## CPSF6, Cleavage and polyadenylation specificity factor subunit 6 in Homo sapiens [Q16630] (entries 1 to 233 of 935)

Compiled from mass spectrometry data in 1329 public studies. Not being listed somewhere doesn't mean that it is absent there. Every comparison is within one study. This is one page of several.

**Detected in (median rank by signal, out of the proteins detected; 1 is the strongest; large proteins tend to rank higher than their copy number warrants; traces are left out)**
pheochromocytoma cells — #170 of 3600 (1 study)
MUTZ-3 cells — #240 of 4200 (1 study)
medulloblastoma tumor — #360 of 8300 (1 study)
mammary xenograft tumor (Homo sapiens with Mus musculus) — #370 of 8100 (1 study)
telencephalic organoids — #360 of 5900 (1 study)
MFM223 and MDA-MB-231 cells — #400 of 6900 (1 study)
lentoid bodies — #490 of 8700 (1 study)
HEK293T cells (Homo sapiens with Severe acute respiratory syndrome coronavirus 2) — #390 of 5200 (1 study)
SU-DIPGXIII cells — #280 of 2600 (1 study)
IMR-32 cells — #320 of 3200 (1 study)
lymphoma cell lines — #560 of 9100 (1 study)
Flp-In T-REx 293 cells — #540 of 8300 (1 study)
NT2 cells — #470 of 6100 (2 studies, 360 to 580)
Merkel cell carcinoma xenograft tumor (Homo sapiens with Mus musculus) — #630 of 11000 (1 study)
1321N1 cells — #640 of 11000 (1 study)
gastric tumor tissue — #240 of 1500 (1 study)
SaOS-2 cells — #460 of 5400 (2 studies, 150 to 770)
medulloblastoma — #550 of 7700 (2 studies, 350 to 760)
hematopoietic stem cells — #370 of 3500 (1 study)
peripheral blood leukocytes — #420 of 4100 (1 study)
neural stem cells — #610 of 8400 (2 studies, 540 to 670)
SK-N-BE(2) cells — #550 of 6600 (2 studies, 280 to 830)
embryoid bodies — #580 of 7200 (1 study)
iPSC-derived dopaminergic neurons — #640 of 8800 (1 study)
1411H cells — #320 of 2100 (1 study)
H1975 cells — #390 of 3000 (1 study)
MD55A3 cells — #620 of 7700 (1 study)
MOLT-4 cells — #530 of 5600 (2 studies, 340 to 730)
H1944 cells — #370 of 2700 (1 study)
peripheral blood leukemia cells — #540 of 5600 (3 studies, 380 to 740)
prostate cancer organoids — #620 of 7100 (1 study)
neurons — #560 of 5800 (1 study)
iPSC-derived cardiomyocyte differentiation culture — #490 of 4400 (1 study)
mature monocyte-derived dendritic cells (Homo sapiens with human herpesvirus 1) — #470 of 3800 (1 study)
CHME3 cells — #470 of 3800 (1 study)
T-ALL cells — #530 of 4800 (2 studies, 440 to 630)
MV4-11 cells — #620 of 6300 (6 studies, 250 to 850)
H460 cells — #540 of 4800 (2 studies, 270 to 800)
trophectoderm-like cells — #720 of 8600 (1 study)
double-positive cells — #590 of 5800 (1 study)
iPSC-derived cardiac cells — #650 of 6800 (1 study)
imBMEP-A cells — #470 of 3500 (1 study)
T2 cells — #550 of 4700 (1 study)
hESC-derived organoids — #680 of 7200 (1 study)
H9 embryonic stem cells — #540 of 4600 (1 study)
kidney organoids — #500 of 3800 (2 studies, 480 to 520)
ventricular zone — #410 of 2600 (1 study)
cortical plate — #410 of 2600 (1 study)
neural progenitor cells — #520 of 4000 (6 studies, 180 to 650)
SK-MEL-147 cells — #740 of 8000 (1 study)
skin tumor — #670 of 6500 (1 study)
LS180 cells — #870 of 11000 (1 study)
OPM-2 cells — #750 of 8100 (1 study)
OVCAR-3 cells — #720 of 7300 (3 studies, 700 to 780)
RS4;11 cells — #660 of 5800 (1 study)
iPSC-derived midbrain progenitor cells — #710 of 6700 (1 study)
cultured cancer cells — #800 of 8300 (1 study)
BT40 cells — #600 of 4600 (1 study)
D283 Med cells — #860 of 9600 (1 study)
mammary epithelial and breast cancer cell lines — #580 of 4300 (1 study)
CD34+ bone marrow cells — #570 of 4100 (1 study)
EA.hy926 cells — #790 of 7900 (2 studies, 740 to 840)
mature monocyte-derived dendritic cells — #550 of 3800 (1 study)
HEL cells — #660 of 5500 (1 study)
Jurkat cells — #680 of 5600 (19 studies, middle half 610 to 850)
Hep3B2.1-7 cells — #730 of 6600 (1 study)
brain endothelial cells — #830 of 8500 (1 study)
Calu-3 cells — #780 of 7400 (2 studies, 690 to 880)
293T cells (Homo sapiens with Severe acute respiratory syndrome coronavirus 2) — #790 of 7600 (1 study)
HEL92.1.7 cells — #700 of 5800 (1 study)
HEK293T cells (Homo sapiens with Human immunodeficiency virus 2) — #260 of 820 (1 study)
N/TERT-1 keratinocytes — #760 of 6900 (1 study)
LP-1 cells — #830 of 8100 (1 study)
THP-1 cells (Homo sapiens with Semliki Forest virus) — #650 of 4900 (1 study)
HUVEC-CS cells — #710 of 5900 (1 study)
HEK293A cells — #610 of 4400 (1 study)
NCI-H23 cells — #690 of 5400 (2 studies, 570 to 800)
dentate gyrus — #660 of 4900 (1 study)
lung adenocarcinoma cells — #790 of 7100 (2 studies, 600 to 990)
embryonic stem cells — #790 of 7100 (6 studies, 520 to 1300)
KM12C cells — #780 of 6800 (1 study)
RD cells — #830 of 7700 (2 studies, 550 to 1100)
HEK293 cells — #690 of 5400 (53 studies, middle half 540 to 840)
HEK293T cells (Homo sapiens with Human immunodeficiency virus 1) — #270 of 800 (1 study)
cortical neurons — #440 of 2200 (1 study)
pluripotent stem cells — #720 of 5600 (1 study)
WaGa cells (Homo sapiens with Merkel cell polyomavirus) — #620 of 4200 (1 study)
lung endothelial cells — #880 of 8500 (1 study)
OCI-AML2 cells — #700 of 5200 (2 studies, 610 to 780)
gastric tumor tissue immune cells — #390 of 1600 (1 study)
low-grade serous ovarian carcinoma cell lines — #710 of 5500 (1 study)
HAP1 cells — #810 of 7000 (12 studies, middle half 690 to 1200)
tonsil — #680 of 5000 (1 study)
OCI-AML5 cells — #740 of 5900 (1 study)
KYSE-270 cells — #880 of 8300 (1 study)
KARPAS-45 cells — #560 of 3400 (1 study)
HL-60 cells — #660 of 4600 (6 studies, 420 to 1300)
induced neurons — #740 of 5900 (5 studies, 150 to 940)
tumor — #770 of 6200 (1 study)
Huh7 xenograft tumor (Homo sapiens with Mus musculus) — #650 of 4400 (1 study)
K029A cells — #800 of 6600 (1 study)
Huh7 cells (Homo sapiens with MERS coronavirus) — #810 of 6900 (1 study)
neural stem cell spheroids — #500 of 2600 (1 study)
SIG-M5 cells — #750 of 5800 (1 study)
MAST109 cells — #920 of 8700 (1 study)
A2780 cells — #770 of 6100 (4 studies, 540 to 950)
SH-SY5Y cells — #830 of 7100 (16 studies, middle half 630 to 1100)
spleen — #560 of 3200 (1 study)
chronic lymphocytic leukemia cells — #610 of 3800 (3 studies, 580 to 810)
Burkitt lymphoma tumor — #690 of 4900 (1 study)
ALL-SIL cells — #570 of 3300 (1 study)
293T cells — #730 of 5400 (2 studies, 660 to 790)
AMO-1 cells — #620 of 3900 (2 studies)
SEM cells — #900 of 8100 (1 study)
endothelial colony forming cells — #910 of 8300 (1 study)
patient-derived glioblastoma cells — #640 of 4100 (1 study)
transplanted colon organoids — #680 of 4700 (1 study)
mobilized peripheral blood CD34+ cells — #910 of 8300 (1 study)
DU145 cells — #790 of 6200 (2 studies, 690 to 890)
VCaP cells — #800 of 6300 (2 studies, 620 to 970)
kidney endothelial cells — #930 of 8500 (1 study)
bone marrow — #630 of 3800 (2 studies, 410 to 850)
MEL202 R625G-DEG cells — #900 of 7900 (1 study)
peripheral blood AML blasts — #760 of 5500 (1 study)
AML cells — #780 of 5800 (4 studies, 370 to 1000)
iPSC-derived podocytes — #600 of 3400 (1 study)
memory T cells — #760 of 5500 (1 study)
naive T cells — #760 of 5400 (1 study)
thymus — #570 of 3100 (1 study)
PLB-985 cells — #790 of 5900 (1 study)
SNU-C5 cells (Homo sapiens with Escherichia coli) — #990 of 9100 (1 study)
SU.86.86 cells — #920 of 7900 (1 study)
A375 cells — #780 of 5600 (16 studies, middle half 700 to 940)
induced pluripotent stem cells — #860 of 7000 (20 studies, middle half 610 to 910)
SUP-T1 cells — #540 of 2700 (2 studies, 430 to 650)
UT-7 cells — #800 of 5900 (1 study)
PeTa cells — #630 of 3700 (1 study)
prostate cancer cells — #950 of 8400 (2 studies, 890 to 1000)
EOL-1 cells — #800 of 5900 (1 study)
BT-474 cells — #800 of 5800 (4 studies, 450 to 1200)
liver endothelial cells — #960 of 8400 (1 study)
PL-21 cells — #790 of 5700 (1 study)
SK-MEL-2 cells — #850 of 6600 (1 study)
Ramos cells — #700 of 4500 (5 studies, 530 to 990)
JHOC-5 cells — #870 of 6900 (2 studies, 650 to 1100)
HD-MB03 cells — #690 of 4300 (2 studies, 670 to 720)
HEK293T cells — #740 of 4900 (49 studies, middle half 590 to 890)
RPMI-8226 cells — #740 of 4900 (3 studies, 730 to 870)
KM12SM cells — #860 of 6700 (1 study)
KBM-7 cells — #920 of 7500 (1 study)
ME-1 cells — #800 of 5800 (1 study)
LOUCY cells — #640 of 3600 (1 study)
P12-ICHIKAWA cells — #610 of 3300 (1 study)
NCI-H292 cells — #820 of 6000 (1 study)
HPB-ALL cells — #600 of 3200 (1 study)
monocyte-derived mature dendritic cells — #670 of 3900 (1 study)
IGROV1 cells — #770 of 5200 (1 study)
proximal tubular epithelial cells — #860 of 6400 (1 study)
KG-1a cells — #830 of 6000 (1 study)
H441 cells — #940 of 7600 (3 studies, 920 to 1700)
stem cell-derived islets — #740 of 4700 (1 study)
SNU-C5 cells — #960 of 8000 (1 study)
cardiac endothelial cells — #1000 of 8400 (1 study)
NCI-H929 cells — #1000 of 8500 (1 study)
HT-1080 cells — #780 of 5000 (5 studies, 640 to 1700)
T-REx-293 cells — #920 of 7100 (2 studies)
SK-N-BE(2) cells (Homo sapiens with Human alphaherpesvirus 3) — #820 of 5600 (1 study)
A1847 cells — #730 of 4400 (1 study)
JeKo-1 cells — #820 of 5500 (1 study)
retinal pigment epithelium — #930 of 7100 (1 study)
MelJuSo cells — #780 of 5000 (2 studies, 650 to 910)
ML-2 cells — #840 of 5800 (1 study)
BLM cells — #970 of 7700 (1 study)
SET-2 cells — #850 of 5900 (1 study)
NB4 cells — #780 of 4900 (2 studies, 650 to 900)
HEK293 Flp-In cells — #1000 of 8400 (1 study)
KCNR cells — #1000 of 8700 (1 study)
NCI-H660 cells — #1100 of 9500 (1 study)
Huh7 cells — #940 of 7000 (12 studies, middle half 750 to 1400)
DKFZ-BT40 cells — #850 of 5600 (1 study)
leukemic stem/progenitor cells — #1000 of 7800 (1 study)
SW480 cells — #910 of 6500 (9 studies, middle half 840 to 970)
SD-1 cells — #860 of 5700 (1 study)
Mast97 cells — #1100 of 8700 (1 study)
MM6 cells — #880 of 5900 (1 study)
CD34+ hematopoietic stem/progenitor cells — #950 of 7000 (1 study)
LS1034 cells — #1000 of 7900 (1 study)
SW1463 cells — #1100 of 8600 (1 study)
SW620 cells — #810 of 5000 (6 studies, 690 to 890)
CD4+CCR6+ T cells — #810 of 5000 (1 study)
B cells — #620 of 2900 (3 studies, 570 to 1400)
gastric cancer cell lines — #1000 of 7500 (1 study)
T24 cells — #760 of 4400 (4 studies, 550 to 1800)
AC16 cells — #930 of 6500 (2 studies, 910 to 950)
TEX cells — #950 of 6800 (1 study)
gastric tumor stroma — #460 of 1500 (1 study)
CD8+ CAR-T cells — #920 of 6400 (1 study)
BEAS-2B cells — #830 of 5100 (2 studies, 760 to 910)
kidney tubules — #820 of 5000 (1 study)
OMM2.3 cells — #670 of 3300 (1 study)
blood outgrowth endothelial cells — #1100 of 8300 (1 study)
K562 cells — #900 of 5900 (23 studies, middle half 720 to 960)
MEG-01 cells — #1000 of 7300 (2 studies, 920 to 1100)
breast cell lines — #570 of 2300 (1 study)
HMy2.C1R cells — #1000 of 7700 (1 study)
A549 cells (Homo sapiens with Simian adenovirus Y25 with Severe acute respiratory syndrome coronavirus 2) — #940 of 6400 (1 study)
renal proximal tubular epithelial cells (Homo sapiens with BK polyomavirus) — #1000 of 7500 (1 study)
LX-2 cells — #1000 of 7300 (2 studies, 700 to 1300)
THP-1 cells — #790 of 4400 (20 studies, middle half 570 to 940)
EBC-1 cells — #840 of 5000 (2 studies, 700 to 980)
LN-18 cells — #560 of 2300 (1 study)
acute myeloid leukemia cells — #780 of 4300 (1 study)
metastatic pancreatic ductal adenocarcinoma tumor — #1000 of 7000 (1 study)
colon cancer cells — #930 of 6100 (1 study)
HSB-2 cells — #690 of 3300 (1 study)
monocyte-derived mature dendritic cells (Homo sapiens with Human alphaherpesvirus 1) — #750 of 3900 (1 study)
HMEC-1 cells — #690 of 3300 (1 study)
A549-ACE2 cells (Homo sapiens with Severe acute respiratory syndrome coronavirus 2) — #900 of 5700 (3 studies, 710 to 1000)
C1R cells — #570 of 2200 (1 study)
Flp-In 293 cells — #1100 of 7700 (1 study)
T cells — #750 of 3900 (6 studies, 670 to 1100)
KMS-34 cells — #820 of 4700 (1 study)
MOLM-13 cells — #840 of 4800 (4 studies, 570 to 1100)
OCI-AML3 cells — #800 of 4300 (3 studies, 600 to 920)
mature monocyte-derived dendritic cells (Homo sapiens with human herpesvirus 2) — #750 of 3800 (1 study)
22Rv1 cells — #860 of 5100 (9 studies, middle half 750 to 1000)
U1 cells (Homo sapiens with Human immunodeficiency virus 1) — #970 of 6400 (1 study)
monocyte-derived mature dendritic cells (Homo sapiens with Human alphaherpesvirus 2) — #760 of 3900 (1 study)
CCRF-CEM cells — #730 of 3600 (1 study)
RKO cells — #880 of 5200 (9 studies, middle half 840 to 1000)
iPSC-derived neural stem cells (Homo sapiens with Zika virus) — #470 of 1500 (1 study)
BE(2)-C cells — #900 of 5400 (2 studies, 700 to 1100)
SCC13 cells — #800 of 4400 (1 study)